== EEF1D – Elongation factor 1-delta, Sus scrofa ==

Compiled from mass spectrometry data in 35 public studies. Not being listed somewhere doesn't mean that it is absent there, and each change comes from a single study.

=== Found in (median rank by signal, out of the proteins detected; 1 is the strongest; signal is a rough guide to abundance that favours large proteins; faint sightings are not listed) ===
* IPEC-J2 cells (Sus scrofa with Salmonella enterica); no. 64 of 2100 (1 study)
* IPEC-J2 cells; no. 69 of 2000 (1 study)
* pancreatic ductal organoids; no. 210 of 8300 (1 study)
* pancreas; no. 190 of 6500 (2 studies, 170 to 200)
* oocytes; no. 120 of 1700 (1 study)
* kidney; no. 180 of 3300 (1 study)
* ileum; no. 210 of 3300 (1 study)
* stomach fundus; no. 190 of 2400 (1 study)
* airway leukocytes; no. 190 of 2400 (1 study)
* longissimus dorsi muscle; no. 290 of 5100 (1 study)
* duodenum; no. 280 of 3500 (1 study)
* left ventricle; no. 330 of 5000 (1 study)
* jejunum; no. 300 of 3500 (1 study)
* skeletal muscle; no. 150 of 780 (1 study)
* jejunum (Sus scrofa domesticus with Porcine epidemic diarrhea virus); no. 200 of 1300 (1 study)
* right ventricle; no. 410 of 5000 (1 study)
* skeletal muscle; no. 250 of 1900 (2 studies, 220 to 290)
* liver; no. 360 of 3700 (2 studies, 230 to 490)
* lung lower lobe; no. 350 of 3200 (1 study)
* left atrium; no. 450 of 5200 (1 study)
* right atrium; no. 480 of 5200 (1 study)
* stomach pylorus; no. 370 of 3000 (1 study)
* lung upper lobe; no. 370 of 2900 (1 study)
* lung; no. 510 of 4600 (1 study)
* peripheral blood mononuclear cells; no. 420 of 2800 (1 study)
* cecum; no. 530 of 3500 (1 study)
* lung; no. 590 of 4200 (2 studies, 240 to 930)
* distal colon; no. 530 of 3200 (1 study)
* jejunum; no. 340 of 1300 (1 study)
* endometrium; no. 680 of 5100 (1 study)
* proximal colon; no. 580 of 3500 (1 study)
* bladder urothelium; no. 230 of 490 (1 study)
* articular cartilage; no. 290 of 520 (1 study)
* heart left ventricle; no. 700 of 2400 (2 studies, 450 to 940)
* pituitary gland; no. 1100 of 6400 (1 study)
* heart; no. 730 of 2400 (1 study)
* artery; no. 690 of 2100 (1 study)
* fermented sausage (Sus scrofa with Lactococcus lactis); no. 690 of 1900 (1 study)
* caudate nucleus; no. 1300 of 5100 (1 study)
* cerebral cortex; no. 1300 of 4600 (1 study)
* anterior pituitary cells; no. 1500 of 6400 (1 study)
* glomerulus; no. 750 of 1400 (1 study)
* granulosa cells; no. 1400 of 3700 (2 studies, 950 to 1800)
* breast; no. 1100 of 2200 (1 study)

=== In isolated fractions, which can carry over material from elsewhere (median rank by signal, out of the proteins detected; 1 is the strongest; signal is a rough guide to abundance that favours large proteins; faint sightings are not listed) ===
* liver, microsomes; no. 360 of 1800 (1 study)
* liver, cytosol; no. 320 of 1300 (1 study)
* liver, microsomes; no. 410 of 1600 (1 study)

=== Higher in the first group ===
* jejunum of 7-day-old piglets | PEDV infection vs uninfected control | 1.8-fold (n=7)